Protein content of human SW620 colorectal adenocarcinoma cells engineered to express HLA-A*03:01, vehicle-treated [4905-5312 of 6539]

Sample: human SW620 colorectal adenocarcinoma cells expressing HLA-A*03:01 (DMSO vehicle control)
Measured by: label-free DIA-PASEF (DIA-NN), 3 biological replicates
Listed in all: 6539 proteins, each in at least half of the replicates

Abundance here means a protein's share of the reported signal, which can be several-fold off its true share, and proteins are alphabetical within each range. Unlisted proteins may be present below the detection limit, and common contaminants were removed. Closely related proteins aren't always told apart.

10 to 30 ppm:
AAK1
ABCB8
ABLIM1
ACAD10
ACSF3
ACTR5
ADAM17
ADAT2
AEBP2
AFG2B
AFMID
ALG6
ALKBH4
AP3S2
AP5Z1
ARHGAP35
ARHGEF10L
ARHGEF11
ARHGEF18
ARK2N
ARL6
ASAP1
ASB6
ASRGL1
ATL3
ATN1
ATP11C
ATP7A
ATXN3
B3GLCT
B4GALT1
BICC1
BMP2K
BORCS5
BTN2A1
C3
CA8
CACTIN
CAPN6
CARD19
CASC3
CASKIN2
CASP7
CASZ1
CAVIN3
CCDC186
CCDC93
CCNA2
CCNY
CD58
CDC20
CDC42EP4
CDCA7L
CDH13
CDK13
CDKAL1
CEACAM1
CENPC
CENPU
CEP44
CHD2
CHEK2
CHST14
CHUK
CLK3
CNOT11
COG1
COL18A1
COX18
CPNE7
CPVL
CRBN
CRLF3
CTDSP1
CTH
CYB561
DAB2IP
DCAF11
DCP2
DESI1
DHRSX
DHTKD1
DHX34
DHX40
DIS3L
DMAC2
DMAC2L
DNAJA4
DNMT3A
DNTTIP1
DOP1B
DPH5
DPH6
DPM3
DROSHA
DSCC1
EEF2K
EFNB1
EFNB2
EIF2AK4
EPB41L1
EPX
ERCC4
ESPN
ETFRF1
FAAH
FADS1
FAM118B
FAM133B
FAM169A
FAM177A1
FAM204A
FAM20B
FAM234A
FANCB
FANCL
FASTKD1
FBXW9
FGFR4
FHIP1B
FIZ1
FLYWCH2
FOXJ3
FOXQ1
FPGS
FUT4
GALNT5
GDAP2
GEMIN2
GFOD2
GFRA3
GGA2
GGCX
GGT7
GINS4
GMNN
GOSR2
GPAT3
GPBP1
GPD1L
GPSM1
GPX7
GRB7
GRN
GTF2IRD1
GUF1
HACL1
HAUS2
HAUS4
HAUS8
HDAC8
HDHD2
HEATR5B
HMMR
HOOK3
ICMT
IFT56
IFT81
ING3
ING5
INTS12
IQSEC1
IRAK1
ISG20L2
ITGA7
ITSN2
KANK2
KAT5
KCT2
KCTD14
KDM2B
KDM4A
KDM4C
KHNYN
KIF14
KIF1C
KIF20B
KIF3B
KIFC1
KLF5
KLHL7
KNL1
KNSTRN
LAMC1
LDB1
LDLR
LGALS9
LGMN
LPCAT4
LPIN2
MACO1
MALSU1
MAP3K7
MAPK8
MAPKAP1
MCRS1
MED25
MED27
METTL9
MFN1
MIF4GD
MINDY3
MNX1
MPP7
MRPL51
MSRB2
MSRB3
MTARC1
MTCL2
MUTYH
NAB1
NAGA
NCAPH2
NCBP2AS2
NCKIPSD
NCOA6
NCOR2
NDUFB1
NECTIN1
NEK3
NEK6
NEMP1
NF1
NFATC3
NFRKB
NHSL1
NISCH
NKAPD1
NKIRAS2
NME3
NOMO3/NOMO2
NOTCH1
NR2F2
NRP2
NSL1
NSMAF
NUDT2
OPA3
P4HA2
PALLD
PALS1
PARD6B
PARL
PARS2
PCBP3
PCGF6
PCIF1
PCMTD2
PCNT
PDSS1
PDSS2
PEX6
PHACTR4
PHF19
PHLDA2
PHLDB1
PI4KA
PI4KB
PIP4P1
PIP4P2
PKMYT1
PLEKHA2
PLTP
PMF1
POLE2
POLG
POLR3E
POMGNT2
PRKD2
PRKRIP1
PROSER2
PRUNE1
PTP4A1
PTPRJ
PTRH1
PXMP2
QPCTL
RAB30
RAB39B
RAB43
RAD51C
RAI1
RASA2
RAVER2
RBBP9
REEP3
RGS12
RHBDF2
RHOF
RMI2
RNF169
RNPC3
RPAP2
RPS6KB1
RPUSD3
RREB1
RYBP
S100A9
SAMD1
SBF1
SEC14L2
SELENBP1
SELENOS
SEMA3A
SERPINF1
SETMAR
SETX
SGTB
SH2D4A
SH3D19
SH3PXD2B
SHCBP1
SIN3B
SIRT1
SIRT6
SLAIN2
SLC25A14
SLC25A32
SLC25A46
SLC26A6
SLC30A5
SLC30A9
SLC6A6
SMAD1
SMG1
SMG7
SNX25
SNX8
SORBS3
SPATA20
SPNS1
SPPL2A
SRXN1
ST3GAL2
STIM2
STK11IP
STK38
STX10
SYNE2
SYNJ2
TAF11
TAF6
TAF6L
TAF8
TAOK2
TBC1D13
TBC1D22A
TCF3
TCIRG1
TDP1
TFAP4
TFDP1
TGFBR2
TIMM10
TK2
TLCD4
TMEM205
TNRC6B
TNS4
TOM1L2
TOP3A
TRAF4
TRAPPC10
TRAPPC11
TRAPPC8
TRIM11
TRIM36
TRIM47
TRIOBP
TRMT61B
TRNAU1AP
TRPM7
TRPT1
TSPAN14
TSR3
TTC39C
TTC5
TTL
UBR1
UBR3
UGGT2
UNK
UPF3A
USF2
USP16
UTRN
VHL
VPS72
VWA2
WDR41
WDR59
WNK2
WRAP73
WRN
WWOX
YBX2
YY2
ZBED1
ZC2HC1A
ZCCHC17
ZDHHC3
ZFP36L1
ZFYVE19
ZNF316
ZNF318
ZNF579
ZNF592
ZNF609